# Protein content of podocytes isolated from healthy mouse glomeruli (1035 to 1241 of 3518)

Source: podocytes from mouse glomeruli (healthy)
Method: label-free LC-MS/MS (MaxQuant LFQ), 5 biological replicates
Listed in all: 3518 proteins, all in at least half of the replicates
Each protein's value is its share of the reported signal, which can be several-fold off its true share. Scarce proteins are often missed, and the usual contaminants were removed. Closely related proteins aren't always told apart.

Lima1 — 110 ppm
Otub1 — 110 ppm
Hdac1 — 110 ppm
Npepl1 — 110 ppm
Nsfl1c — 110 ppm
Cmpk1 — 110 ppm
Rdh7 — 110 ppm
Aco1 — 110 ppm
U2af1 — 110 ppm
Ppfibp1 — 110 ppm
Galc — 110 ppm
Rbbp9 — 110 ppm
Stxbp1 — 110 ppm
Isoc1 — 110 ppm
Rab35 — 110 ppm
Asph — 110 ppm
Caprin1 — 110 ppm
Eif3d — 110 ppm
Adk — 110 ppm
Farsb — 110 ppm
Pdk2 — 110 ppm
Hibch — 110 ppm
Stxbp2 — 110 ppm
Ppp1r9b — 110 ppm
Yes1 — 110 ppm
Sae1 — 110 ppm
Stk24 — 110 ppm
Pgrmc2 — 110 ppm
Sf3a3 — 110 ppm
Golgb1 — 110 ppm
Ncln — 110 ppm
Dcps — 110 ppm
Bckdha — 100 ppm
Clta — 100 ppm
Trim25 — 100 ppm
Arvcf — 100 ppm
Nrdc — 100 ppm
Qki — 100 ppm
Selenbp1/Selenbp2 — 100 ppm
Nab2 — 100 ppm
Ociad1 — 100 ppm
Scamp3 — 100 ppm
Cops4 — 100 ppm
Ssr4 — 100 ppm
Itsn2 — 100 ppm
Rpl37a — 100 ppm
Sec23ip — 100 ppm
Fahd2a — 100 ppm
Cul5 — 100 ppm
Yars1 — 100 ppm
Pck2 — 100 ppm
Eif3h — 100 ppm
Huwe1 — 100 ppm
Diaph2 — 100 ppm
Thop1 — 100 ppm
Ccar2 — 100 ppm
Lap3 — 100 ppm
Atp8a1 — 100 ppm
Ndrg1 — 100 ppm
Ap3d1 — 100 ppm
Ssrp1 — 100 ppm
Dnaja1 — 100 ppm
Cycs — 100 ppm
Lims2 — 100 ppm
Pcbp2 — 100 ppm
C1qtnf1 — 100 ppm
Scamp1 — 99 ppm
Tpp1 — 99 ppm
Cdc37 — 99 ppm
Sbf2 — 99 ppm
Snx27 — 99 ppm
Ndufs3 — 99 ppm
Spag9 — 99 ppm
Epn2 — 99 ppm
Pcna — 99 ppm
Arhgap17 — 98 ppm
Afg3l2 — 98 ppm
Atp5f1d — 98 ppm
Chp1 — 97 ppm
Cpne1 — 97 ppm
Dpm1 — 97 ppm
Phactr4 — 97 ppm
Msi2 — 97 ppm
Rab18 — 97 ppm
Fubp1 — 97 ppm
Ifitm2 — 97 ppm
Golga2 — 97 ppm
Gars1 — 96 ppm
Metap2 — 96 ppm
Ube2l3 — 96 ppm
Rps10 — 96 ppm
Hras — 96 ppm
Lamb1 — 96 ppm
Ssr1 — 96 ppm
Psmb4 — 95 ppm
Stim1 — 95 ppm
Nceh1 — 95 ppm
Farsa — 95 ppm
Etf1 — 95 ppm
Coro1c — 95 ppm
Rhot1 — 95 ppm
Sars1 — 95 ppm
Mia3 — 94 ppm
Qars1 — 94 ppm
Pygb — 94 ppm
Acbd3 — 94 ppm
Aldh7a1 — 94 ppm
Psma3 — 93 ppm
Cnp — 93 ppm
Tcerg1 — 93 ppm
Qdpr — 93 ppm
Znf512 — 93 ppm
Coro7 — 93 ppm
Csnk1a1 — 93 ppm
Eml1 — 93 ppm
Wls — 93 ppm
Serbp1 — 92 ppm
Aqp1 — 92 ppm
Smchd1 — 92 ppm
Maoa — 92 ppm
Ist1 — 92 ppm
Fkbp9 — 92 ppm
Cul3 — 91 ppm
Ermp1 — 91 ppm
Pdcd10 — 91 ppm
Prpf6 — 91 ppm
Mat2a — 91 ppm
Lancl1 — 91 ppm
Rbm14 — 91 ppm
Mapre1 — 91 ppm
Pak2 — 90 ppm
Stx12 — 90 ppm
Fmnl3 — 90 ppm
Puf60 — 90 ppm
Lars1 — 90 ppm
Atp6v1e1 — 89 ppm
Sart3 — 89 ppm
Grb2 — 89 ppm
Hacd3 — 89 ppm
Csnk2b — 89 ppm
Pgm1 — 89 ppm
Pdxk — 89 ppm
Usp7 — 89 ppm
Bub3 — 89 ppm
Cope — 89 ppm
Sbds — 89 ppm
Arf5 — 89 ppm
Sorbs3 — 89 ppm
Sec13 — 89 ppm
Ddx23 — 88 ppm
Slc25a24 — 88 ppm
Patj — 88 ppm
Blmh — 88 ppm
Tacc1 — 88 ppm
Akr1b10 — 88 ppm
Dtna — 88 ppm
Mcu — 87 ppm
Aak1 — 87 ppm
Surf4 — 87 ppm
Gps1 — 87 ppm
Hibadh — 86 ppm
Hagh — 86 ppm
Snrpb/Snrpn — 86 ppm
Hsdl2 — 86 ppm
Hmgn5 — 86 ppm
Apool — 86 ppm
Slc27a3 — 86 ppm
Vapb — 86 ppm
Igfbp7 — 86 ppm
Stx4 — 86 ppm
Tnpo1 — 86 ppm
Rer1 — 86 ppm
Aars1 — 86 ppm
Arl6ip5 — 86 ppm
Agpat3 — 86 ppm
Sar1a — 86 ppm
Arhgap18 — 86 ppm
Psmd4 — 86 ppm
Rad21 — 85 ppm
Ipo5 — 85 ppm
Nck2 — 85 ppm
Serpinb9 — 85 ppm
Txnrd1 — 85 ppm
Polr2b — 85 ppm
Col4a4 — 85 ppm
Cd81 — 85 ppm
Cbx5 — 85 ppm
Lancl2 — 84 ppm
Blvrb — 84 ppm
Cryzl2 — 84 ppm
Actl6a — 84 ppm
Mmut — 84 ppm
Dhrs1 — 84 ppm
Rsl1d1 — 84 ppm
Ago2 — 84 ppm
Tmx4 — 84 ppm
Anp32b — 84 ppm
H2-K1 — 84 ppm
Slco2a1 — 84 ppm
Usp14 — 83 ppm
Lactb2 — 83 ppm
Hook3 — 83 ppm
Snrpa — 83 ppm
Cnn3 — 83 ppm
Dazap1 — 83 ppm
Fmnl2 — 83 ppm
Scrib — 83 ppm